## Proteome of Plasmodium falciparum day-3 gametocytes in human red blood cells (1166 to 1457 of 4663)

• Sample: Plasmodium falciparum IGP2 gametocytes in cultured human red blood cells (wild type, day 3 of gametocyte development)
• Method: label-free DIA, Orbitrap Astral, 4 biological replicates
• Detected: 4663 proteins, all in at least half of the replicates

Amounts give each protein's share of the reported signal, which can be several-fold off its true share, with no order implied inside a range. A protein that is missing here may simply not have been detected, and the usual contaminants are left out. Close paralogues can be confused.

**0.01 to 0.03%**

| symbol | protein id | protein |
| --- | --- | --- |
| ENO | Q8IJN7 | Enolase |
| FBPA | Q7KQL9 | Fructose-bisphosphate aldolase |
| FEN1 | Q7K734 | Flap endonuclease 1 |
| MAL8P1.31 | C0H4X5 | Anamorsin homolog |
| NCR1 | Q8I266 | Niemann-Pick type C1-related protein |
| PCNA2 | Q7KQJ9 | Proliferating cell nuclear antigen 2 |
| PES | Q8IIS5 | Pescadillo homolog |
| PF08_0084 | Q8IAW3 | U1 small nuclear ribonucleoprotein C |
| PF3D7_0102900 | Q8I2B1 | aspartate--tRNA ligase |
| PF3D7_0105800 | Q8I283 | Cyclin-dependent kinases regulatory subunit |
| PF3D7_0106700 | Q8I275 | Small ribosomal subunit assembling AARP2 protein |
| PF3D7_0108000 | Q8I261 | Proteasome subunit beta |
| PF3D7_0110400 | Q8I241 | DNA-directed RNA polymerase II subunit RPB9, putative |
| PF3D7_0204800 | O96144 | 3'-5' exonuclease, putative |
| PF3D7_0205400 | O96149 | PCI domain-containing protein, putative |
| PF3D7_0208200 | O96169 | KRR1 small subunit processome component |
| PF3D7_0211200 | O96193 | Ras-related protein Rab-5A |
| PF3D7_0212400 | O96204 | Uncharacterized protein |
| PF3D7_0213000 | O96211 | Uncharacterized protein |
| PF3D7_0214300 | O96223 | Uncharacterized protein |
| PF3D7_0218700 | O96267 | Pre-mRNA-processing protein 45, putative |
| PF3D7_0219100 | O96268 | Saccharopine dehydrogenase, putative |
| PF3D7_0220000 | O96275 | Circumsporozoite protein |
| PF3D7_0223100 | O96292 | Rifin |
| PF3D7_0302000 | O97334 | Pre-mRNA-splicing factor PRP46, putative |
| PF3D7_0302800 | O77316 | RNA-binding protein, putative |
| PF3D7_0303200 | O77317 | phosphatidate phosphatase |
| PF3D7_0303500 | O97225 | Spindle pole body protein, putative |
| PF3D7_0305100 | O97236 | Uncharacterized protein |
| PF3D7_0306000 | Q9NLB3 | Uncharacterized protein |
| PF3D7_0307700 | O97255 | Uncharacterized protein |
| PF3D7_0309500 | O77330 | asparagine synthase (glutamine-hydrolyzing) |
| PF3D7_0310500 | O77360 | ATP-dependent RNA helicase DHX57, putative |
| PF3D7_0310700 | O77358 | Trafficking protein particle complex subunit |
| PF3D7_0312500 | O77343 | Major facilitator superfamily-related transporter, putative |
| PF3D7_0313600 | O77337 | Uncharacterized protein |
| PF3D7_0317000 | O77396 | Proteasome subunit alpha type-3, putative |
| PF3D7_0317200 | O77385 | non-specific serine/threonine protein kinase |
| PF3D7_0317700 | O77380 | CPSF (Cleavage and polyadenylation specific factor), subunit A, putative |
| PF3D7_0322000 | Q76NN7 | Peptidyl-prolyl cis-trans isomerase |
| PF3D7_0323500 | O97304 | Survival motor neuron-like protein |
| PF3D7_0323700 | O97303 | U4/U6.U5 tri-snRNP-associated protein 1, putative |
| PF3D7_0405000 | Q8I1X9 | ATP-dependent RNA helicase |
| PF3D7_0405800 | Q8I1X0 | Uncharacterized protein |
| PF3D7_0407200 | Q9U0L4 | peptidyl-tRNA hydrolase |
| PF3D7_0411900 | Q9U0H1 | DNA polymerase |
| PF3D7_0412000 | Q9U0H0 | LITAF-like zinc finger protein, putative |
| PF3D7_0414500 | Q8I1U3 | RNA-binding protein, putative |
| PF3D7_0415500 | Q8I1T2 | Nuclear cap-binding protein subunit 2 |
| PF3D7_0416000 | Q8I1S7 | RNA-binding protein, putative |
| PF3D7_0419500 | Q8I1P2 | Uncharacterized protein |
| PF3D7_0419600 | Q76NN6 | Ran-specific GTPase-activating protein 1, putative |
| PF3D7_0504900 | C0H4C5 | PPPDE domain-containing protein |
| PF3D7_0505400 | Q8I448 | Uncharacterized protein |
| PF3D7_0505900 | C0H4C7 | Mediator of RNA polymerase II transcription subunit 11, putative |
| PF3D7_0514100 | Q8I3W6 | DNA 3'-5' helicase |
| PF3D7_0514900 | Q8I3V9 | Uncharacterized protein |
| PF3D7_0516800 | Q8I3U0 | AP2 domain transcription factor AP2-O2, putative |
| PF3D7_0518700 | Q8I3S3 | mRNA-binding protein PUF1 |
| PF3D7_0520200 | Q8I3Q8 | Mediator of RNA polymerase II transcription subunit 17, putative |
| PF3D7_0524400 | A0A5K1K870 | Ribosome-interacting GTPase 1, putative |
| PF3D7_0524600 | Q8I3L9 | 50S ribosomal protein L12, apicoplast, putative |
| PF3D7_0527900 | A0A5K1K8X8 | RNA helicase |
| PF3D7_0528800 | Q8I3H9 | Nucleolar preribosomal GTPase, putative |
| PF3D7_0530200 | Q8I0U9 | Phosphoenolpyruvate/phosphate translocator |
| PF3D7_0618600 | C6KT26 | Rhomboid-like protease |
| PF3D7_0618700 | C6KT27 | Trafficking protein particle complex subunit 6A, putative |
| PF3D7_0619700 | C6KT37 | F-box domain-containing protein |
| PF3D7_0620500 | C6KT45 | Cleavage stimulation factor 50 kDa subunit |
| PF3D7_0621900 | C6KT56 | Signal recognition particle subunit SRP68 |
| PF3D7_0623600 | C6KT72 | Branchpoint-bridging protein |
| PF3D7_0623800 | C6KT74 | Tyrosine kinase-like protein, putative |
| PF3D7_0624400 | C6KT80 | Uncharacterized protein |
| PF3D7_0626700 | C6KTA3 | ATPase |
| PF3D7_0629100 | C6KTC6 | nicotinate phosphoribosyltransferase |
| PF3D7_0629800 | C6KTD3 | Cullin-like protein, putative |
| PF3D7_0630400 | C6KTD9 | Uncharacterized protein |
| PF3D7_0702900 | C0H4K1 | Centrin, putative |
| PF3D7_0704400 | Q8IC26 | Phosphoinositide-binding protein, putative |
| PF3D7_0706400 | C0H4L5 | Ribosomal protein L37 |
| PF3D7_0710000 | Q8IBZ0 | Uncharacterized protein |
| PF3D7_0714500 | Q8IBV2 | Transcription elongation factor s-II, putative |
| PF3D7_0722500 | Q8IBM8 | Pre-mRNA-splicing factor CWC15, putative |
| PF3D7_0722700 | Q8IBM6 | Uncharacterized protein |
| PF3D7_0724100 | Q8IBL1 | Uncharacterized protein |
| PF3D7_0726400 | C0H4P4 | Uncharacterized protein |
| PF3D7_0728100 | Q8IBH6 | Anaphase-promoting complex subunit 1, putative |
| PF3D7_0803000 | Q8IAN0 | Peptidyl-prolyl cis-trans isomerase |
| PF3D7_0803100 | Q8IAN1 | U3 small nucleolar RNA-associated protein 14, putative |
| PF3D7_0804500 | A0A143ZZV5 | RAVE complex protein Rav1 C-terminal domain-containing protein |
| PF3D7_0805000 | C0H4R4 | Alpha/beta hydrolase, putative |
| PF3D7_0810700 | A0A143ZWS9 | Uncharacterized protein |
| PF3D7_0811400 | C0H4U0 | Non-canonical E2 ubiquitin-conjugating enzyme C-terminal domain-containing protein |
| PF3D7_0813000 | A0A5K1K7Z9 | Uncharacterized protein |
| PF3D7_0813400 | C0H4U5 | Uncharacterized protein |
| PF3D7_0815400 | Q8IAZ1 | ATP synthase-associated protein, putative |
| PF3D7_0817300 | Q8IB09 | Asparagine-rich antigen |
| PF3D7_0817700 | C0H4V4 | Rhoptry neck protein 5 |
| PF3D7_0818000 | C0H4V5 | U4/U6.U5 small nuclear ribonucleoprotein, putative |
| PF3D7_0820200 | Q8IB37 | CDP-diacylglycerol--glycerol-3-phosphate 3-phosphatidyltransferase |
| PF3D7_0821300 | Q8IB47 | ATP-dependent RNA helicase DHX36, putative |
| PF3D7_0823300 | Q8IB67 | histone acetyltransferase |
| PF3D7_0825500 | Q8IB88 | Protein KRI1, putative |
| PF3D7_0829000 | Q8IBC1 | CCAAT-box DNA binding protein subunit B |
| PF3D7_0831600 | A0A143ZVM1 | Cytoadherence linked asexual protein 8 |
| PF3D7_0904600 | Q8I3A3 | Ubiquitin specific protease, putative |
| PF3D7_0907000 | C0H523 | Uncharacterized protein |
| PF3D7_0907500 | Q8I376 | Stripes inner membrane complex protein |
| PF3D7_0908200 | Q8I369 | Uncharacterized protein |
| PF3D7_0909600 | Q8I356 | Uncharacterized protein |
| PF3D7_0909700 | Q8I355 | FHA domain protein, putative |
| PF3D7_0909900 | Q8I353 | Helicase SKI2W, putative |
| PF3D7_0910800 | Q8I344 | Cytosolic Fe-S cluster assembly factor NBP35, putative |
| PF3D7_0911800 | Q8I334 | Uncharacterized protein |
| PF3D7_0916400 | C0H539 | Uncharacterized protein |
| PF3D7_0917600 | Q8I2X7 | RNA helicase |
| PF3D7_0920400 | Q8I2U9 | Uncharacterized protein |
| PF3D7_0921200 | C0H548 | Uncharacterized protein |
| PF3D7_0921600 | Q8I2T7 | Tetratricopeptide repeat protein, putative |
| PF3D7_0921700 | Q8I2T6 | Uncharacterized protein |
| PF3D7_0921800 | C0H549 | Ribosome production factor 1, putative |
| PF3D7_0923200 | C0H553 | NADPH--hemoprotein reductase |
| PF3D7_0923400 | Q8I2S2 | Uncharacterized protein |
| PF3D7_0925700 | Q7K6A1 | Histone deacetylase |
| PF3D7_0927900 | Q8I2N0 | Phosphatidylserine decarboxylase proenzyme |
| PF3D7_0930500 | Q8I2K9 | diacylglycerol kinase (ATP) |
| PF3D7_0930600.1 | Q8I2K8 | Peptidyl-prolyl cis-trans isomerase |
| PF3D7_0932000 | C0H583 | Uncharacterized protein |
| PF3D7_0933500 | Q8I2I3 | Gamma-tubulin complex component, putative |
| PF3D7_0935100 | C0H590 | Protein kish |
| PF3D7_1001900 | Q8IK17 | Pv-fam-h protein |
| PF3D7_1003400 | Q8IK03 | Uncharacterized protein |
| PF3D7_1009200 | Q8IJV3 | Ribonuclease, putative |
| PF3D7_1011400 | Q8IJT1 | Proteasome subunit beta |
| PF3D7_1011500 | Q8IJT0 | Uncharacterized protein |
| PF3D7_1013100 | Q8IJR4 | U3 small nucleolar RNA-associated protein 13, putative |
| PF3D7_1013600 | Q8IJQ9 | Uncharacterized protein |
| PF3D7_1018300 | C6S3D0 | Peptidase, putative |
| PF3D7_1018500 | C6S3D1 | Pre-mRNA-splicing factor RDS3, putative |
| PF3D7_1025100 | Q8IJF3 | glutamine--fructose-6-phosphate transaminase (isomerizing) |
| PF3D7_1025600 | Q8IJE6 | Cytochrome c oxidase copper chaperone, putative |
| PF3D7_1027400 | Q8IJC9 | DNA-directed RNA polymerase II subunit RPB7, putative |
| PF3D7_1030000 | Q8IJA5 | Transcription elongation factor SPT4, putative |
| PF3D7_1032100 | Q8IJ85 | mRNA-decapping enzyme subunit 1, putative |
| PF3D7_1033300 | Q8IJ75 | Uncharacterized protein |
| PF3D7_1036800 | Q8IJ40 | Acetyl-CoA transporter, putative |
| PF3D7_1037500 | Q8IJ32 |  |
| PF3D7_1038600 | Q8IJ25 | Uncharacterized protein |
| PF3D7_1105300 | Q8IIU9 | Uncharacterized protein |
| PF3D7_1106200 | Q8IIU1 | Uncharacterized protein |
| PF3D7_1107200 | Q8IIT1 | CCZ1/INTU/HSP4 first Longin domain-containing protein |
| PF3D7_1107800 | Q8IIS4 | AP2 domain transcription factor, putative |
| PF3D7_1110200 | Q8IIR0 | Pre-mRNA-processing factor 6, putative |
| PF3D7_1113100 | Q8IIN1 | Protein tyrosine phosphatase |
| PF3D7_1116300 | Q8IIK3 | Peptidyl-prolyl cis-trans isomerase |
| PF3D7_1122400 | Q8IIE2 | Uncharacterized protein |
| PF3D7_1122700 | Q8IID6 | Uncharacterized protein |
| PF3D7_1123400 | Q8IIC9 | Translation elongation factor EF-1, subunit alpha, putative |
| PF3D7_1126000 | Q8IIA4 | threonine--tRNA ligase |
| PF3D7_1128000.2 | A0A144A0M2 | Uncharacterized protein |
| PF3D7_1131600 | Q8II48 | Kelch domain-containing protein, putative |
| PF3D7_1132300 | Q8II42 | CST complex subunit STN1 |
| PF3D7_1133600 | Q8II29 | Uncharacterized protein |
| PF3D7_1139300 | Q8IHX2 | AP2 domain transcription factor, putative |
| PF3D7_1141600 | Q8IHU9 | Dolichol-phosphate mannosyltransferase subunit 1 |
| PF3D7_1143400 | Q8IHT2 | Eukaryotic translation initiation factor 4C |
| PF3D7_1146900 | C6S3G6 | Protein YIPF |
| PF3D7_1148700 | Q8IHN7 | Plasmodium RESA N-terminal domain-containing protein |
| PF3D7_1200700 | Q8I638 | Acyl-CoA synthetase |
| PF3D7_1202700 | Q8I618 | AATF leucine zipper-containing domain-containing protein |
| PF3D7_1207000 | Q8I5X5 | Uncharacterized protein |
| PF3D7_1208400 | Q8I5W4 | Amino acid transporter, putative |
| PF3D7_1209400 | Q8I5V5 | Probable cytosolic iron-sulfur protein assembly protein CIAO1 homolog |
| PF3D7_1209900 | Q8I5V0 | ABC transporter B family member 7, putative |
| PF3D7_1212900 | Q8I5S4 | Bromodomain protein 2, putative |
| PF3D7_1213600 | Q8I5R9 | Dynein light chain |
| PF3D7_1214700 | Q8I5Q9 | ABM domain-containing protein |
| PF3D7_1216300 | Q8I5P4 | Signal recognition particle subunit SRP19 |
| PF3D7_1218600 | Q8I5M2 | arginine--tRNA ligase |
| PF3D7_1219600 | Q8I5L4 | Phospholipid-transporting ATPase |
| PF3D7_1221200 | Q8I5K1 | Uncharacterized protein |
| PF3D7_1222100 | Q8I5J2 | Uncharacterized protein |
| PF3D7_1223800 | Q8I5H9 | Citrate/oxoglutarate carrier protein, putative |
| PF3D7_1225600 | Q8I5G1 | Uncharacterized protein PF3D7_1225600 |
| PF3D7_1225700 | Q8I5G0 | VAC14 domain-containing protein, putative |
| PF3D7_1227800 | Q8I5E0 | Elongator complex protein 3, putative |
| PF3D7_1230700 | Q8I5B3 | Protein transport protein SEC13 |
| PF3D7_1231300 | Q8I5A7 | TOG domain-containing protein |
| PF3D7_1231600 | Q8I5A4 | RNA helicase |
| PF3D7_1233000 | Q8I592 | Elongation factor G, mitochondrial |
| PF3D7_1233600 | Q8I586 | RING-type E3 ubiquitin transferase |
| PF3D7_1234300 | Q8I579 | DNA polymerase II subunit 2 |
| PF3D7_1235500 | Q8I567 | mRNA methyltransferase, putative |
| PF3D7_1238300 | Q8I540 | Pre-mRNA-splicing factor CWC22, putative |
| PF3D7_1239800 | Q8I525 | Uncharacterized protein |
| PF3D7_1241800 | Q8I511 | ATP-dependent RNA helicase |
| PF3D7_1248300 | A0A144A4T5 | BAP29/BAP31 transmembrane domain-containing protein |
| PF3D7_1249800 | Q8I4T6 | THO complex subunit 2, putative |
| PF3D7_1251500 | A0A144A382 | ATP-dependent RNA helicase DRS1, putative |
| PF3D7_1303500 | Q8IET0 | Sodium/hydrogen exchanger |
| PF3D7_1304100 | Q8IES4 | DNA ligase |
| PF3D7_1305300 | C0H5A0 | Translational activator GCN1, putative |
| PF3D7_1306600 | Q8IEP9 | V-type proton ATPase subunit H |
| PF3D7_1307300 | Q8IEP2 | ATP-dependent RNA helicase |
| PF3D7_1308900 | Q8IEM5 | mRNA-decapping enzyme 2, putative |
| PF3D7_1309700 | Q8IEL8 | Vacuolar protein sorting-associated protein 18, putative |
| PF3D7_1313800 | C0H5B3 | Uncharacterized protein |
| PF3D7_1314000 | Q8IEH4 | Uncharacterized protein |
| PF3D7_1316500 | A0A5K1K8A8 | Pre-mRNA-processing factor 40, putative |
| PF3D7_1319600 | A0A5K1K8F4 | ACDC domain-containing protein, putative |
| PF3D7_1323600 | Q8IE81 | Uncharacterized protein |
| PF3D7_1325000 | Q8IE68 | U6 snRNA-associated Sm-like protein LSm6, putative |
| PF3D7_1327800 | Q8IE40 | ribose-phosphate diphosphokinase |
| PF3D7_1342100 | Q8IDR8 | Aconitate hydratase |
| PF3D7_1344700 | A0A5K1K8X4 | Uncharacterized protein |
| PF3D7_1345800 | A0A5K1K976 | Uncharacterized protein |
| PF3D7_1346400 | C0H5H6 | VPS13 domain-containing protein, putative |
| PF3D7_1347700 | Q8IDM2 | ethanolamine-phosphate cytidylyltransferase |
| PF3D7_1350100 | Q8IDJ8 | Lysine--tRNA ligase |
| PF3D7_1351000 | Q8IDI9 | Phosphatidylinositol transfer protein, putative |
| PF3D7_1355800 | C0H5I5 | Splicing factor subunit |
| PF3D7_1357700 | A0A5K1K903 | U3 small nucleolar RNA-associated protein 21, putative |
| PF3D7_1357800 | C0H5I7 | T-complex protein 1 subunit delta |
| PF3D7_1358100 | A0A5K1K911 | Sas10 domain-containing protein, putative |
| PF3D7_1358600 | A0A5K1K8I4 | Zinc finger protein, putative |
| PF3D7_1361100 | C0H5J6 | Protein transport protein Sec24A |
| PF3D7_1361700 | A0A5K1K9B3 | Cytochrome c oxidase subunit 2, putative |
| PF3D7_1361800 | A0A5K1K8J3 | Glideosome-associated connector |
| PF3D7_1362000 | A0A5K1K922 | Cytochrome c oxidase subunit ApiCOX24, putative |
| PF3D7_1363200 | Q8ID74 | Bifunctional polynucleotide phosphatase/kinase |
| PF3D7_1366300 | A0A5K1K933 | Uncharacterized protein |
| PF3D7_1368200 | Q8I6Z4 | ABC transporter E family member 1, putative |
| PF3D7_1369400 | C0H5L6 | Uncharacterized protein |
| PF3D7_1372100 | C0H5M8 | Plasmodium RESA N-terminal domain-containing protein |
| PF3D7_1401300 | Q8IM75 | Epoxide hydrolase 2 |
| PF3D7_1401600 | Q8IM73 | Plasmodium RESA N-terminal domain-containing protein |
| PF3D7_1402300 | Q8IM66 | 26S proteasome regulatory subunit RPN6 |
| PF3D7_1403600 | Q8IM58 | Selenoprotein |
| PF3D7_1403800 | Q8IM56 | Nuclear formin-like protein MISFIT, putative |
| PF3D7_1405600 | Q8IM38 | Ribonucleoside-diphosphate reductase small chain, putative |
| PF3D7_1406200 | Q8IM32 | Transcription elongation factor SPT6, putative |
| PF3D7_1407200 | Q8IM22 | t-SNARE coiled-coil homology domain-containing protein |
| PF3D7_1408200 | Q8IM14 | AP2 domain transcription factor AP2-G2, putative |
| PF3D7_1409600 | Q8ILZ9 | Phosphoglycerate mutase |
| PF3D7_1411200 | Q8ILY3 | Rhomboid-like protease |
| PF3D7_1413300 | C6S3H5 | Uncharacterized protein |
| PF3D7_1414400 | Q8ILV1 | Serine/threonine-protein phosphatase |
| PF3D7_1414500 | A0A144A1E4 | Atypical protein kinase, ABC-1 family, putative |
| PF3D7_1417700 | Q8ILR8 | DEK-C domain-containing protein |
| PF3D7_1417900 | C6S3H7 | ATP synthase-associated protein, putative |
| PF3D7_1418100 | Q8ILR5 | Liver specific protein 1, putative |
| PF3D7_1419400 | Q8ILQ6 | Uncharacterized protein |
| PF3D7_1422400 | Q8ILM9 | Nrap protein domain-containing protein |
| PF3D7_1422500 | Q8ILM8 | RING-type E3 ubiquitin transferase |
| PF3D7_1422700 | Q8ILM6 | Glutamic acid-rich protein |
| PF3D7_1422800 | Q8ILM5 | Actin-related protein, putative |
| PF3D7_1425900 | Q8ILK4 | Protein HGH1 N-terminal domain-containing protein |
| PF3D7_1426200 | Q8ILK1 | type I protein arginine methyltransferase |
| PF3D7_1428000 | Q8ILI5 | Uncharacterized protein |
| PF3D7_1430600 | Q8ILF8 | Endonuclease/exonuclease/phosphatase family protein, putative |
| PF3D7_1433600 | Q8ILC7 | Signal peptidase complex subunit 1 |
| PF3D7_1434700 | Q8ILB7 | Mitochondrial import inner membrane translocase subunit TIM17, putative |
| PF3D7_1439300 | Q8IL76 | Sad1/UNC domain-containing protein, putative |
| PF3D7_1439600 | Q8IL73 | Cytochrome c oxidase subunit ApiCOX26, putative |
| PF3D7_1442900 | Q8IL42 | Protein transport protein SEC7, putative |
| PF3D7_1446900 | A0A144A3U7 | Glutaminyl-peptide cyclotransferase, putative |
| PF3D7_1450300 | Q8IKX3 | NADPH--cytochrome P450 reductase, putative |
| PF3D7_1450400 | Q8IKX2 | Zinc finger protein, putative |
| PF3D7_1455300 | Q8IKS5 | Pv-fam-g protein |
| PF3D7_1455500 | Q8IKS3 | AP-1 complex subunit gamma, putative |
| PF3D7_1456700 | Q8IKR2 | Armadillo repeat protein |
| PF3D7_1457700 | Q8IKQ3 | Large ribosomal subunit nuclear export factor, putative |
| PF3D7_1459600 | Q8IKN5 | ENTH domain-containing protein |
| PF3D7_1460100 | Q8IKN0 | FYVE and coiled-coil domain-containing protein |
| PF3D7_1464500 | Q8IKJ2 | Uncharacterized protein |
| PF3D7_1467800 | Q8IKF9 | IMS import disulfide relay-system CHCH-CHCH-like Cx9C domain-containing protein |
| PF3D7_1469200 | Q8IKE5 | Shewanella-like protein phosphatase 1, putative |
| PF3D7_1469400 | Q8IKE3 | Nucleoside transporter 3, putative |
| PF3D7_1470400 | Q8IKD4 | Mitochondrial pyruvate carrier |
| PF3D7_1474800 | Q8IK90 | Proteasome subunit alpha type-1, putative |
| PF3D7_1475500 | Q8IK83 | LCCL domain-containing protein |
| PF3D7_1477200 | A0A144A5J7 | Uncharacterized protein |
| PF3D7_API03600 | A0A140KXW9 | Chaperone protein ClpM |
| PFE0100w | Q8I480 | RING finger protein PFE0100w |
| PFE0570w | Q8I3Z1 | MATH and LRR domain-containing protein PFE0570w |
| PFE1050w | P50250 | Adenosylhomocysteinase |
| PIP5K | Q8I239 | Phosphatidylinositol 4-phosphate 5-kinase |
| PK4 | C6KTB8 | Eukaryotic translation initiation factor 2-alpha kinase PK4 |
| RH2a | Q8IDX6 | Reticulocyte-binding protein homolog 2a |
| ROPE | O96133 | Repetitive organellar protein |
| RPL44 | O97231 | Large ribosomal subunit protein eL42 |
| UTP11 | Q8I4V5 | Probable U3 small nucleolar RNA-associated protein 11 |